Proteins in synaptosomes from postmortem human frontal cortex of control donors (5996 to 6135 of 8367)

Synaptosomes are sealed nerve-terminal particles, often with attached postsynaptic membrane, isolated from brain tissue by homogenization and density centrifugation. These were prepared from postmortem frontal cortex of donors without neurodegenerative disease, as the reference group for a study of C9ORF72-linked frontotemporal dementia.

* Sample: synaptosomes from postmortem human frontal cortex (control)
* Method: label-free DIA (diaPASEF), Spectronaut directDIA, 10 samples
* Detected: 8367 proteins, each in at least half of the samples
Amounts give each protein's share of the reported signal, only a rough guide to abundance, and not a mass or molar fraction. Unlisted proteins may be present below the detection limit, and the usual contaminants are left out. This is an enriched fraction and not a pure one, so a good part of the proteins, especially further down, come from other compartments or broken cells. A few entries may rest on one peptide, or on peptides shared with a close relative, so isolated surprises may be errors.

ADPGK (ADP-dependent glucokinase): 6.6 ppm, annotated in: secreted; TRIP12 (E3 ubiquitin-protein ligase TRIP12): 6.5 ppm, annotated in: nucleus and nucleoplasm; RPRD1B (Regulation of nuclear pre-mRNA domain-containing protein 1B): 6.5 ppm, annotated in: nucleus; HEBP2 (Heme-binding protein 2): 6.5 ppm, annotated in: cytoplasm and mitochondrion; EEIG1 (Early estrogen-induced gene 1 protein): 6.5 ppm, annotated in: nucleus and cytoplasm; SNW1 (SNW domain-containing protein 1): 6.5 ppm, annotated in: nucleus; CYBA (Cytochrome b-245 light chain): 6.5 ppm, annotated in: cell membrane; PDLIM3 (PDZ and LIM domain protein 3): 6.5 ppm, annotated in: cytoplasm and myofibril; TMCC3 (Transmembrane and coiled-coil domain protein 3): 6.5 ppm, annotated in: endoplasmic reticulum.
SMG1 (Serine/threonine-protein kinase SMG1): 6.5 ppm, annotated in: nucleus and cytoplasm; BMP2K (BMP-2-inducible protein kinase): 6.5 ppm, annotated in: nucleus; PRMT3 (Protein arginine N-methyltransferase 3): 6.5 ppm, annotated in: cytoplasm and cytosol; CHURC1 (Protein Churchill): 6.5 ppm; NUP58 (Nucleoporin p58/p45): 6.5 ppm, annotated in: nucleus and nuclear pore complex; TRMU (Mitochondrial tRNA-specific 2-thiouridylase 1): 6.5 ppm, annotated in: mitochondrion; ADAM17 (Disintegrin and metalloproteinase domain-containing protein 17): 6.5 ppm, annotated in: cell membrane; PDZD8 (PDZ domain-containing protein 8): 6.5 ppm, annotated in: endoplasmic reticulum; RAB34 (Ras-related protein Rab-34): 6.5 ppm, annotated in: cytoplasm and Golgi.
PTCD1 (Pentatricopeptide repeat-containing protein 1, mitochondrial): 6.5 ppm, annotated in: mitochondrion; LIMA1 (LIM domain and actin-binding protein 1): 6.5 ppm, annotated in: cytoplasm and cell junction; POLG2 (DNA polymerase subunit gamma-2): 6.5 ppm, found in 9 of 10, annotated in: mitochondrion; PABIR1 (PPP2R1A-PPP2R2A-interacting phosphatase regulator 1): 6.5 ppm, annotated in: nucleus and cytoplasm; GRM7 (Metabotropic glutamate receptor 7): 6.5 ppm, annotated in: cell membrane; MSRB3 (Methionine-R-sulfoxide reductase B3): 6.5 ppm, found in 9 of 10, annotated in: endoplasmic reticulum and mitochondrion; VPS37A (Vacuolar protein sorting-associated protein 37A): 6.5 ppm, annotated in: late endosome membrane and nucleus; POMK (Protein O-mannose kinase): 6.5 ppm, annotated in: endoplasmic reticulum; RANBP3 (Ran-binding protein 3): 6.5 ppm, annotated in: cytoplasm and nucleus.
OTUD3 (OTU domain-containing protein 3): 6.5 ppm, annotated in: cytoplasm and nucleus; CCDC85C (Coiled-coil domain-containing protein 85C): 6.5 ppm, annotated in: cell junction and tight junction; OPRK1 (Kappa-type opioid receptor): 6.5 ppm, annotated in: cell membrane; ANKRD63 (Ankyrin repeat domain-containing protein 63): 6.5 ppm; ABCB1 (ATP-dependent translocase ABCB1): 6.5 ppm, annotated in: cell membrane and apical cell membrane; KHDC4 (KH homology domain-containing protein 4): 6.5 ppm, found in 9 of 10, annotated in: nucleus and cytoplasm; AKAP1 (A-kinase anchor protein 1, mitochondrial): 6.5 ppm, annotated in: mitochondrion; TRIL (TLR4 interactor with leucine rich repeats): 6.5 ppm, annotated in: membrane; HDAC5 (Histone deacetylase 5): 6.5 ppm, annotated in: nucleus and cytoplasm.
TESPA1 (Protein TESPA1): 6.5 ppm, annotated in: cytoplasm and endoplasmic reticulum; IRS1 (Insulin receptor substrate 1): 6.4 ppm, annotated in: cytoplasm and nucleus; ARHGAP31 (Rho GTPase-activating protein 31): 6.4 ppm, found in 9 of 10, annotated in: cell projection and lamellipodium; TPMT (Thiopurine S-methyltransferase): 6.4 ppm, annotated in: cytoplasm; HPF1 (Histone PARylation factor 1): 6.4 ppm, found in 9 of 10, annotated in: chromosome and nucleus; AOC3 (Amine oxidase [copper-containing] 3): 6.4 ppm, found in 9 of 10, annotated in: cell membrane; TMBIM1 (Protein lifeguard 3): 6.4 ppm, annotated in: membrane and lysosome; MTREX (Exosome RNA helicase MTR4): 6.4 ppm, annotated in: nucleus and nucleoplasm; CBX5 (Chromobox protein homolog 5): 6.4 ppm, annotated in: nucleus and chromosome.
TCN1 (Transcobalamin-1): 6.4 ppm, found in 6 of 10, annotated in: secreted; FGFR1OP2 (FGFR1 oncogene partner 2): 6.4 ppm, annotated in: cytoplasm; RIC3 (Protein RIC-3): 6.4 ppm, annotated in: endoplasmic reticulum and Golgi; TTC39C (Tetratricopeptide repeat protein 39C): 6.4 ppm; FAM118B (Protein FAM118B): 6.4 ppm, found in 8 of 10, annotated in: nucleus and cajal body; RANBP2 (E3 SUMO-protein ligase RanBP2): 6.4 ppm, annotated in: nucleus and nuclear pore complex; TTL (Tubulin--tyrosine ligase): 6.4 ppm; ACTL6B (Actin-like protein 6B): 6.4 ppm, annotated in: nucleus; ARRDC1 (Arrestin domain-containing protein 1): 6.4 ppm, annotated in: cell membrane.
POLR2H (DNA-directed RNA polymerases I, II, and III subunit RPABC3): 6.4 ppm, annotated in: nucleus and nucleolus; SNRK (SNF-related serine/threonine-protein kinase): 6.4 ppm, annotated in: nucleus; HMGCS1 (Hydroxymethylglutaryl-CoA synthase, cytoplasmic): 6.4 ppm, annotated in: cytoplasm; ARK2N (Protein ARK2N): 6.4 ppm, annotated in: nucleus; FIP1L1 (Pre-mRNA 3'-end-processing factor FIP1): 6.4 ppm, annotated in: nucleus; DDHD1 (Phospholipase DDHD1): 6.4 ppm, annotated in: cytoplasm; TRIM21 (E3 ubiquitin-protein ligase TRIM21): 6.4 ppm, annotated in: cytoplasm and cytoplasmic vesicle; COMMD9 (COMM domain-containing protein 9): 6.4 ppm, annotated in: nucleus and cytoplasmic vesicle; CCDC85B (Coiled-coil domain-containing protein 85B): 6.4 ppm, annotated in: nucleus and cytoplasm.
TBPL1 (TATA box-binding protein-like 1): 6.4 ppm, annotated in: cytoplasm and nucleus; MLLT11 (Protein AF1q): 6.4 ppm, found in 9 of 10, annotated in: nucleus and cytoplasm; SRA1 (Steroid receptor RNA activator 1): 6.4 ppm, annotated in: nucleus and cytoplasm; PQBP1 (Polyglutamine-binding protein 1): 6.4 ppm, annotated in: nucleus and cytoplasmic granule; CD58 (Lymphocyte function-associated antigen 3): 6.4 ppm, annotated in: cell membrane; GUSB (Beta-glucuronidase): 6.4 ppm, annotated in: lysosome; ARL5A (ADP-ribosylation factor-like protein 5A): 6.4 ppm; ZRANB2 (Zinc finger Ran-binding domain-containing protein 2): 6.4 ppm, annotated in: nucleus; ZMAT4 (Zinc finger matrin-type protein 4): 6.4 ppm, annotated in: nucleus.
PPEF1 (Serine/threonine-protein phosphatase with EF-hands 1): 6.4 ppm; SCAF1 (Splicing factor, arginine/serine-rich 19): 6.3 ppm, annotated in: nucleus; ZNF598 (E3 ubiquitin-protein ligase ZNF598): 6.3 ppm, annotated in: cytoplasm and cytosol; COL6A1 (Collagen alpha-1(VI) chain): 6.3 ppm, annotated in: secreted and extracellular space; FZD7 (Frizzled-7): 6.3 ppm, annotated in: cell membrane and endosome membrane; ARG2 (Arginase-2, mitochondrial): 6.3 ppm, annotated in: mitochondrion; ELFN2 (Protein phosphatase 1 regulatory subunit 29): 6.3 ppm, annotated in: membrane; CHRD (Chordin): 6.3 ppm, annotated in: secreted; BET1L (BET1-like protein): 6.3 ppm, found in 9 of 10, annotated in: Golgi.
HS6ST3 (Heparan-sulfate 6-O-sulfotransferase 3): 6.3 ppm, annotated in: membrane; NFIX (Nuclear factor 1 X-type): 6.3 ppm, annotated in: nucleus; LMOD1 (Leiomodin-1): 6.3 ppm, found in 6 of 10, annotated in: cytoplasm and myofibril; XRCC1 (DNA repair protein XRCC1): 6.3 ppm, found in 9 of 10, annotated in: nucleus and chromosome; CMC4 (Cx9C motif-containing protein 4): 6.3 ppm, annotated in: mitochondrion; KCNQ5 (Potassium voltage-gated channel subfamily KQT member 5): 6.3 ppm, annotated in: cell membrane; OAS2 (2'-5'-oligoadenylate synthase 2): 6.3 ppm, found in 9 of 10, annotated in: cytoplasm and perinuclear region; ERGIC2 (Endoplasmic reticulum-Golgi intermediate compartment protein 2): 6.3 ppm, annotated in: endoplasmic reticulum and Golgi; RING1 (E3 ubiquitin-protein ligase RING1): 6.3 ppm, annotated in: nucleus.
TPRN (Taperin): 6.3 ppm, annotated in: cell projection and stereocilium; HOOK1 (Protein Hook homolog 1): 6.3 ppm, annotated in: cytoplasm and cytoskeleton; AIF1L (Allograft inflammatory factor 1-like): 6.3 ppm, annotated in: cytoplasm and cytoskeleton; CCDC167 (Coiled-coil domain-containing protein 167): 6.3 ppm, found in 7 of 10, annotated in: membrane; SEPHS1 (Selenide, water dikinase 1): 6.3 ppm, annotated in: cell membrane and nucleus; ARC (Activity-regulated cytoskeleton-associated protein): 6.3 ppm, annotated in: extracellular vesicle membrane and postsynaptic cell membrane; PELI3 (E3 ubiquitin-protein ligase pellino homolog 3): 6.3 ppm, found in 9 of 10; PRKCZ (Protein kinase C zeta type): 6.3 ppm, annotated in: cytoplasm and endosome; TNRC6B (Trinucleotide repeat-containing gene 6B protein): 6.3 ppm, annotated in: cytoplasm and p-body.
ACOT4 (Peroxisomal succinyl-coenzyme A thioesterase): 6.3 ppm, found in 8 of 10, annotated in: peroxisome; CDC42SE2 (CDC42 small effector protein 2): 6.3 ppm, annotated in: cytoplasm and cytoskeleton; PDE8B (High affinity cAMP-specific and IBMX-insensitive 3',5'-cyclic phosphodiesterase 8B): 6.3 ppm; TJAP1 (Tight junction-associated protein 1): 6.3 ppm, found in 9 of 10, annotated in: Golgi and cell junction; DAPK1 (Death-associated protein kinase 1): 6.3 ppm, annotated in: cytoplasm and cytoskeleton; SMIM1 (Small integral membrane protein 1): 6.3 ppm, found in 9 of 10, annotated in: cell membrane; PLTP (Phospholipid transfer protein): 6.3 ppm, annotated in: secreted and nucleus; OSGEPL1 (tRNA N6-adenosine threonylcarbamoyltransferase, mitochondrial): 6.3 ppm, found in 9 of 10, annotated in: mitochondrion; PCNT (Pericentrin): 6.3 ppm, annotated in: cytoplasm and cytoskeleton.
ANKRD39 (Ankyrin repeat domain-containing protein 39): 6.3 ppm; CBFB (Core-binding factor subunit beta): 6.2 ppm, found in 9 of 10, annotated in: nucleus; GLDN (Gliomedin): 6.2 ppm, found in 9 of 10, annotated in: cell membrane and cell projection; ABHD17B (Alpha/beta hydrolase domain-containing protein 17B): 6.2 ppm, annotated in: cell membrane and recycling endosome membrane; TBCEL (Tubulin-specific chaperone cofactor E-like protein): 6.2 ppm, annotated in: cytoplasm and cytoskeleton; UBAP2 (Ubiquitin-associated protein 2): 6.2 ppm, annotated in: nucleus and chromosome; ITIH4 (Inter-alpha-trypsin inhibitor heavy chain H4): 6.2 ppm, annotated in: secreted; H6PD (GDH/6PGL endoplasmic bifunctional protein): 6.2 ppm, annotated in: endoplasmic reticulum; PTPRU (Receptor-type tyrosine-protein phosphatase U): 6.2 ppm, annotated in: cell junction and cell membrane.
POLR2L (DNA-directed RNA polymerases I, II, and III subunit RPABC5): 6.2 ppm, found in 7 of 10, annotated in: nucleus and nucleolus; IL16 (Pro-interleukin-16): 6.2 ppm, found in 9 of 10, annotated in: secreted and cytoplasm; RAB40C (Ras-related protein Rab-40C): 6.2 ppm, annotated in: cell membrane and cytoplasm; NSUN2 (RNA cytosine C(5)-methyltransferase NSUN2): 6.2 ppm, annotated in: nucleus and nucleolus; RIGI (Antiviral innate immune response receptor RIG-I): 6.2 ppm, annotated in: cytoplasm and cell projection; LIME1 (Lck-interacting transmembrane adapter 1): 6.2 ppm, annotated in: cell membrane; SLC19A1 (Reduced folate transporter): 6.2 ppm, annotated in: cell membrane and apical cell membrane; STEEP1 (STING ER exit protein): 6.2 ppm, found in 9 of 10, annotated in: cytoplasm and endoplasmic reticulum; SELENOS (Selenoprotein S): 6.2 ppm, annotated in: endoplasmic reticulum and cytoplasm.
SNN (Stannin): 6.2 ppm, annotated in: mitochondrion; NXPH1 (Neurexophilin-1): 6.2 ppm, annotated in: secreted; CDH7 (Cadherin-7): 6.2 ppm, annotated in: cell membrane; ADRA1B (Alpha-1B adrenergic receptor): 6.2 ppm, annotated in: nucleus and cell membrane; GLT1D1 (Glycosyltransferase 1 domain-containing protein 1): 6.2 ppm, found in 9 of 10, annotated in: secreted; HBG2 (Hemoglobin subunit gamma-2): 6.2 ppm, found in 5 of 10; MAPK8 (Mitogen-activated protein kinase 8): 6.2 ppm, annotated in: cytoplasm and nucleus; RLIG1 (RNA ligase 1): 6.2 ppm; CEP97 (Centrosomal protein of 97 kDa): 6.2 ppm, annotated in: cytoplasm and cytoskeleton.
CD276 (CD276 antigen): 6.2 ppm, annotated in: membrane; RBP4 (Retinol-binding protein 4): 6.2 ppm, annotated in: secreted; TRIP10 (Cdc42-interacting protein 4): 6.2 ppm, found in 6 of 10, annotated in: cytoplasm and cytoskeleton; PIGO (GPI ethanolamine phosphate transferase 3, catalytic subunit): 6.2 ppm, annotated in: endoplasmic reticulum; TP53I3 (Quinone oxidoreductase PIG3): 6.1 ppm, found in 9 of 10.